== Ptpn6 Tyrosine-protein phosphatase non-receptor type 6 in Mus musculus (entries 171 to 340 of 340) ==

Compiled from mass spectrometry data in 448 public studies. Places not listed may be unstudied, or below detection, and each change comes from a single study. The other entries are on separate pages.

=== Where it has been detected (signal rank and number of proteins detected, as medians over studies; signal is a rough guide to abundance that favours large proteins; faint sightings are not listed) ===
* E0771 cells — #2800 of 6000 (1 study)
* back skin — #2200 of 3600 (1 study)
* intestinal epithelial cells — #3100 of 7300 (1 study)
* neural stem cells — #2900 of 6000 (2 studies, 600 to 5200)
* MIN6 cells — #3400 of 8300 (1 study)
* large intestine — #3200 of 7300 (1 study)
* blastocyst — #2500 of 4400 (3 studies, 1600 to 2800)
* gonadal adipose tissue — #3000 of 6400 (1 study)
* glomeruli — #3800 of 9700 (1 study)
* lung adenocarcinoma cells — #2900 of 5500 (1 study)
* pancreatic cancer organoids — #2800 of 5100 (1 study)
* prefrontal cortex — #3200 of 6200 (1 study)
* anterior presomitic mesoderm — #3600 of 7500 (1 study)
* ovary — #3400 of 6900 (2 studies, 2500 to 4400)
* embryo head — #3700 of 7400 (1 study)
* brain endothelial cells — #3400 of 6400 (2 studies, 3300 to 3500)
* embryonic fibroblasts — #3600 of 6900 (3 studies, 1200 to 4700)
* pancreatic cancer cells — #3700 of 7100 (1 study)
* adipose tissue — #3600 of 6500 (1 study)
* hepatoma cells — #4200 of 8600 (1 study)
* kidney glomerulus — #4300 of 8800 (1 study)
* cerebral cortex — #4100 of 7700 (2 studies, 2600 to 5500)
* striatum — #4200 of 7800 (3 studies, 4100 to 4700)
* LLC cells — #3600 of 5500 (1 study)
* small intestine epithelium — #3400 of 4900 (1 study)
* intestinal organoids — #3600 of 5300 (2 studies, 3000 to 4100)
* fibroblasts — #4400 of 7900 (1 study)
* somites — #4300 of 7500 (1 study)
* mIMCD3 cells — #3700 of 5400 (1 study)
* thalamus — #4800 of 8800 (1 study)
* LM3 cells — #3900 of 5800 (1 study)
* brain — #4800 of 8300 (5 studies, 2400 to 6000)
* hippocampus — #4900 of 7700 (3 studies, 4400 to 5800)

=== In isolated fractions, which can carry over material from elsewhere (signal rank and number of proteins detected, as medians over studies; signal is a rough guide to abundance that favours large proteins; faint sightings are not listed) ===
* MH-S cells, extracellular vesicles — #63 of 4300 (1 study)
* bone marrow, cytoplasm — #97 of 7300 (1 study)
* bone marrow neutrophils, neutrophil extracellular traps — #130 of 4600 (1 study)
* RAW264.7 cells, phagosomes — #110 of 2800 (1 study)
* bone marrow neutrophils, neutrophil extracellular traps (Mus musculus with SFTS virus) — #180 of 4200 (1 study)
* bone marrow, membranes — #360 of 8500 (1 study)
* T-cell blasts, T-cell immunological synaptosomes — #230 of 3300 (1 study)
* bone marrow-derived macrophages, extracellular vesicles — #120 of 830 (1 study)
* bone marrow c-Kit+ cells, culture medium — #140 of 1000 (1 study)
* spleen, integral membranes — #240 of 2200 (1 study)
* bone marrow-derived macrophages, culture medium — #180 of 1200 (1 study)
* blood plasma, extracellular vesicles — #240 of 1500 (1 study)
* RAW264.7 cells, culture medium — #170 of 680 (1 study)
* J774 macrophages, light membranes — #370 of 3100 (1 study)
* T-cell blasts, exosomes — #390 of 3100 (1 study)
* cytotoxic T cells, extracellular vesicles — #280 of 1500 (1 study)
* bone marrow-derived macrophages, phagosomes — #350 of 2100 (1 study)
* liver, extracellular matrix — #410 of 2800 (1 study)
* gonadal white adipocytes, culture medium — #870 of 6900 (1 study)
* bone marrow-derived dendritic cells, phagosomes — #550 of 2300 (1 study)
* liver, post-nuclear supernatant — #820 of 3800 (1 study)
* brain microvessels, microvascular fragments — #1300 of 9100 (1 study)
* embryonic stem cells, chromatin — #1400 of 7900 (1 study)
* liver, cytoplasm — #1400 of 6600 (1 study)
* cancer-associated fibroblasts, culture medium — #1000 of 3400 (1 study)
* lung, nuclear extract — #1800 of 7400 (1 study)
* liver, nuclear extract — #1800 of 6500 (1 study)

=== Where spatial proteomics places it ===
* cytoplasm — liver

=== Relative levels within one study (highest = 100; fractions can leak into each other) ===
* liver 100, kidney 83, brain 26
* spleen 100, lung 23, thymus 17, kidney 1
* liver 100, kidney 92, brain 32
* bone marrow 100, spleen 89, lung 30, stomach 16, down to heart 4
* paw skin 100, sciatic nerve 36, dorsal root ganglion 12, dorsal spinal cord 4
* fractions of neural stem cells: cytosol 100, whole 41, nucleus 9
* posterior presomitic mesoderm 100, anterior presomitic mesoderm 69, somites 43
* fractions of 4T1 cells: small extracellular vesicles 100, large extracellular vesicles 83, motile vesicles 37, 2800 g pellet 35, down to blebbisomes 28

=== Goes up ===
* high-fat diet vs regular chow diet, 6 months [aorta of Ldlr-deficient mice]: quantified only in HFD 6 months (n=4)
* Compound 27 Elovl1 inhibitor (5 days) vs vehicle [cytoplasmic fraction of bone marrow cells from INR leukemic mice co-cultured with bone marrow endothelial cells]: 1.5-fold (n=3)
* LPS (48 h) vs unchallenged, wild type mice [bronchoalveolar lavage fluid of mice]: 2.4-fold
* LPS (48 h) vs unchallenged, mannose receptor knockout mice [bronchoalveolar lavage fluid of mice]: 3.6-fold
* high-fat diet vs normal chow diet [interscapular brown adipose tissue of mice]: 2.2-fold (n=4)
* Emc3 knockout vs floxed control [brown adipose tissue of mice]: 2.1-fold (n=3)
* T-cadherin siRNA vs control siRNA [C2C12 mouse myotubes]: 1.8-fold (n=4)
* DSS colitis day 10 vs healthy [decellularized extracellular matrix of colon from mice]: 2.6-fold (n=5)
* treated vs untreated [distal colon of mice]: 1.9-fold (n=8)
* wild-type LSD1 rescue vs Lsd1 knockout [mouse CCE embryonic stem cells]: 1.4-fold (n=4)
* catalytic-mutant LSD1 (A540E/K662A) rescue vs Lsd1 knockout [mouse CCE embryonic stem cells]: 1.3-fold (n=4)
* 8 weeks high-fat diet vs 8 weeks regular chow [epididymal visceral white adipose tissue of mice]: 27-fold (n=5)
* 4 weeks high-fat diet then 4 weeks chow vs 8 weeks regular chow [epididymal visceral white adipose tissue of mice]: 39-fold (n=5)
* medium from Atg7 knockout adipocytes vs medium from wild type adipocytes, both on high-fat diet [medium conditioned for 24 h by gonadal white adipose tissue adipocytes from high-fat-diet-fed mice]: 1.5-fold (n=4)
* heterozygous Chchd10 mutant knock-in vs wild type [heart tissue of mice]: 1.7-fold (n=4)
* day 4 neutrophils vs day 0 progenitors, control cells [neutrophils differentiated from mouse Hoxb8 cells for 4 days vs mouse Hoxb8 cell-derived progenitors, before differentiation]: 3.9-fold (n=3)
* Pam3CSK4 (100 ng/mL, 6 h) vs untreated [immortalized bone-marrow-derived macrophages from mice]: 1.5-fold (n=3)
* Pam3CSK4 priming then transfected Kdo2-lipid A vs untreated [immortalized bone-marrow-derived macrophages from mice]: 1.5-fold (n=3)
* differentiated enterocyte-like state (Wnt inhibition with IWP-2) vs crypt-like state (Wnt stimulation with CHIR99021) [mini-gut organoids grown from mouse Lgr5+ intestinal stem cells in Matrigel]: 3-fold (n=3)
* differentiated (Wnt inhibition, IWP-2) vs crypt-like (Wnt stimulation, CHIR99021) [mini-gut organoids grown in Matrigel from mouse Lgr5+ intestinal stem cells]: 3.1-fold (n=3)
* unilateral ureteral obstruction vs sham operation [kidney of adult mice]: 26-fold (n=5)
* 4 weeks vs 1 week of age [kidney of C57BL/6J mice]: 1.6-fold (n=10)
* liver-specific Uox knockout vs control [kidney of mice with hepatocyte-specific Uox deletion and control mice]: 1.5-fold (n=6)
* old (20 months) vs young (3 months) [left atrium of male C57BL/6J mice]: 2.3-fold (n=5)
* hepatocyte-specific Atg7 knockout vs control [cytoplasmic fraction of livers from 3-month-old C57BL/6 mice]: 1.5-fold
* LPS vs saline control [lung of adult male C57BL/6 mice]: 2.3-fold (n=3)
* LPS plus insulin vs saline control [lung of adult male C57BL/6 mice]: 1.9-fold (n=3)
* bleomycin vs saline, in Vcan heterozygous mice [lung tissue of mice]: 5.8-fold (n=3)
* IgE and IL-33 vs untreated [cultured primary mouse mast cells]: 2.2-fold (n=4)
* 4F mini-oocytes (day 21) vs in vivo fully grown oocytes [oocyte-like cells (mini-oocytes) induced in culture from mouse embryonic stem cells vs fully grown oocytes collected from ovaries of mice]: 3.6-fold (n=3)
* 8F mini-oocytes (day 21) vs in vivo fully grown oocytes [oocyte-like cells (mini-oocytes) induced in culture from mouse embryonic stem cells vs fully grown oocytes collected from ovaries of mice]: 2.4-fold (n=3)
* CpG vs mock [MutuDC dendritic cell line from mouse]: 1.5-fold (n=3)
* postnatal day 15 vs day 10 [oocytes isolated from mouse ovaries]: 2.1-fold (n=6)
* treated vs untreated [proximal colon of mice]: 1.8-fold (n=8)
* Pkp2 conditional knockout vs control [right ventricle of mice]: 1.5-fold (n=5)
* high-fat diet, L-NAME and chronic hypoxia vs standard chow diet [right ventricle of adult mice]: 2.1-fold (n=4)
* chronic hypoxia added to high-fat diet and L-NAME vs high-fat diet and L-NAME alone [right ventricle of adult mice]: 1.6-fold (n=5)
* spared nerve injury vs sham surgery, 14 days after [sciatic nerve of 4-week-old male mice]: 2-fold (n=6)
* skin incision vs sham [skin of mice]: 2.3-fold (n=3)
* imiquimod with vehicle gel vs vehicle gel only [back skin of adult mice]: 3.6-fold (n=6)
* 4 weeks vs 1 week of age [spleen of C57BL/6J mice]: 2.8-fold (n=10)
* smooth muscle-specific LRP1 knockout vs wild type [superior mesenteric artery of 14-week-old mice]: quantified only in LRP1 knockout (n=4)
* old (20 months) vs young (3 months) [ventricular septum of male C57BL/6J mice]: 1.6-fold (n=5)
* high-fat diet vs control diet [visceral white adipose tissue of adult male C57BL/6 mice]: 2.1-fold (n=6)

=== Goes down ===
* LPS + IL-4 stimulation vs naive [primary B cells from mouse lymph nodes, activated in culture]: 2-fold (n=3)
* activated vs naive [primary B cells from mouse lymph nodes]: 1.5-fold (n=3)
* LPS and IL-4 (24 h) vs naive [CD19+ B cells sorted from lymph nodes of adult C57BL/6 mice]: 1.8-fold (n=3)
* anti-CD40 + IL-4 (40 h) vs naive [B cells purified from lymph nodes of adult C57BL/6 mice]: 2.5-fold (n=3)
* anti-IgM (40 h) vs naive [B cells purified from lymph nodes of adult C57BL/6 mice]: 1.7-fold (n=3)
* anti-IgM + anti-CD40 (40 h) vs naive [B cells purified from lymph nodes of adult C57BL/6 mice]: 2-fold (n=3)
* anti-IgM + anti-CD40 + IL-4 (40 h) vs naive [B cells purified from lymph nodes of adult C57BL/6 mice]: 2.1-fold (n=3)
* anti-IgM + IL-4 (40 h) vs naive [B cells purified from lymph nodes of adult C57BL/6 mice]: 2.1-fold (n=3)
* Acly shRNA knockdown vs control [mouse C3H10T1/2 cells]: 3.1-fold (n=3)
* CD3/CD28 stimulation for 48 h vs not stimulated, Foxk1 knockout [CD8+ T cells from wild-type mice]: 1.5-fold (n=4)
* wild-type C. rodentium-attached cells (6 dpi) vs uninfected [EpCAM+ colonic epithelial cells sorted from distal colon of C57BL/6 mice]: 2.4-fold (n=3)
* CRM12 C. rodentium-attached cells (6 dpi) vs uninfected [EpCAM+ colonic epithelial cells sorted from distal colon of C57BL/6 mice]: 2.5-fold (n=3)
* 48 h of epiblast-like cell induction vs untreated [mouse embryonic stem cells (E14TG2a) differentiated towards epiblast-like cells]: 2.3-fold (n=4)
* 72 h of epiblast-like cell induction vs untreated [mouse embryonic stem cells (E14TG2a) differentiated towards epiblast-like cells]: 1.9-fold (n=4)
* serum/LIF steady state vs 2iL ground state [mouse E14Tg2a embryonic stem cells]: 2.1-fold (n=3)
* epiblast-like stem cells (72 h) vs 2iL ground state [mouse E14Tg2a embryonic stem cells]: 2.2-fold (n=3)
* 2iL to serum/LIF for 3 days vs 2iL [mouse E14Tg2a embryonic stem cells]: 1.9-fold (n=3)
* 2iL to serum/LIF for 7 days vs 2iL [mouse E14Tg2a embryonic stem cells]: 1.6-fold (n=3)
* epiblast-like cells (48 h differentiation) vs naive embryonic stem cells, both wild type [epiblast-like cells differentiated for 48 h from mouse J1 embryonic stem cells vs naive mouse J1 embryonic stem cells cultured in 2i/LIF]: 2.1-fold (n=3)
* high-fat diet-induced obesity vs chow-fed control [inguinal white adipose tissue of adult male C57BL/6J mice]: 2.1-fold (n=5)
* wild-type Citrobacter rodentium infection vs uninfected [intestinal epithelial cells isolated from the colon of mice]: 1.5-fold (n=2)
* 4 weeks vs 1 week of age [liver of C57BL/6J mice]: 1.6-fold (n=10)
* osmotic stress (sucrose 450 mosm/L, 24 h) vs control medium, both mock transfected [mouse embryonic fibroblast (MEF) cells]: 4.7-fold (n=5)
* osmotic stress (sucrose 450 mosm/L, 24 h) vs control medium, both Bpgm knockdown [mouse embryonic fibroblast (MEF) cells]: 2.2-fold (n=5)
* DMXAA (4 h) vs DMSO [serum-free conditioned medium of mouse RAW264.7 macrophage cells]: 2.1-fold (n=3)
* repeated LPS stimulation (LPS-tolerant) vs untreated [serum-free culture medium (secretome) of mouse RAW264.7 macrophages]: 1.6-fold (n=4)
* zileuton vs vehicle gel, both with imiquimod [back skin of adult mice]: 1.6-fold (n=6)
* cligosiban vs vehicle gel, both with imiquimod [back skin of adult mice]: 1.6-fold (n=6)
* cold (5 °C) vs thermoneutral (30 °C), 3 weeks [subcutaneous white adipose tissue of male C57BL/6J mice]: 2.1-fold (n=5)

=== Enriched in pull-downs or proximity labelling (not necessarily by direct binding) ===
* BTLA-OST pull-down vs untagged control pull-down, pervanadate for 30 s [anti-Strep-tag affinity purifications from activated CD4+ effector T cells of mice]: 650-fold (n=3)
* BTLA-OST pull-down vs untagged control pull-down, pervanadate for 5 min [anti-Strep-tag affinity purifications from activated CD4+ effector T cells of mice]: 240-fold (n=3)

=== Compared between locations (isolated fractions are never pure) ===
* MoVes vs small EVs [extracellular vesicles from mouse 4T1 breast cancer cells]: 2.4-fold lower (n=3)
* MoVes vs large EVs [extracellular vesicles from mouse 4T1 breast cancer cells]: 2.6-fold lower (n=3)
* tuft cells vs secretory progenitors and deep crypt secretory cells [Mus musculus]: 15-fold higher (n=3)
* GFP-positive interneurons vs GFP-negative cells, both sham [Mus musculus]: quantified only in GFP- sham (n=6)
* dorsal spinal cord vs dorsal root ganglia [Mus musculus]: 3-fold lower (n=6)
* BFP-positive vs reporter-negative cells [FACS-sorted cells from mouse embryonic stem cell-derived gastruloids]: 1.7-fold higher (n=3)
* kidney vs brain [Mus musculus]: 3.1-fold higher (n=2)
* kidney vs brain [Mus musculus]: 2.8-fold higher (n=2)
* kidney vs liver, ZT4 [Mus musculus nuclear extract]: 2.1-fold lower (n=3)
* kidney vs liver, ZT7 [Mus musculus nuclear extract]: 1.8-fold lower (n=3)
* abscess vs cortex, 4 days post infection [Mus musculus]: 22-fold higher (n=3)
* Lgr5-high cells vs Lgr5-low cells [Mus musculus]: 1.5-fold higher (n=12)
* liver vs brain [Mus musculus]: 3.8-fold higher (n=2)
* liver vs brain [Mus musculus]: 3.1-fold higher (n=2)
* lung vs kidney [Mus musculus]: 67-fold higher (n=3)
* nucleus vs cytosol [mouse neural stem cells]: 9.9-fold lower (n=4)
* TIS vs parental cell lysate [Mus musculus T-cell blasts]: 1.8-fold higher (n=3)
* TIS vs parental cell lysate [Mus musculus T-cell blasts]: 2-fold higher (n=3)
* thymus vs spleen [Mus musculus]: 6.6-fold lower (n=3)

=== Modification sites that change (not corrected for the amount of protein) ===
* S582 phosphorylation (P29351): pilocarpine-induced status epilepticus vs mock treatment, both 4 h after, diazepam given to both [hippocampus of adult male C57BL/6N mice]: 1.4-fold lower (n=4)
* Y276 phosphotyrosine (P29351): Fgfr2 lacking exon 18 vs full-length Fgfr2 [mouse NMuMG mammary epithelial cells stably expressing the indicated construct]: 1.6-fold lower (n=3)
* Y536 phosphorylation (P29351): TCR stimulation (15 s) vs unstimulated [short-term expanded primary CD4+ T cells from mouse lymph nodes and spleen]: 3-fold higher (n=3)
* Y536 phosphorylation (P29351): TCR stimulation (30 s) vs unstimulated [short-term expanded primary CD4+ T cells from mouse lymph nodes and spleen]: 3.2-fold higher (n=3)
* Y536 phosphorylation (P29351): TCR stimulation (120 s) vs unstimulated [short-term expanded primary CD4+ T cells from mouse lymph nodes and spleen]: 2.2-fold higher (n=3)
* Y536 phosphorylation (P29351): N4 peptide-MHC-I tetramer (30 s) vs unstimulated [short-term expanded OT-I CD8+ T cells from mouse lymph nodes and spleens, cultured with anti-CD3/anti-CD28 and IL-2]: 3.1-fold higher (n=3)
* Y536 phosphotyrosine (P29351): Fgfr2 lacking exon 18 vs full-length Fgfr2 [mouse NMuMG mammary epithelial cells stably expressing the indicated construct]: 2.1-fold higher (n=3)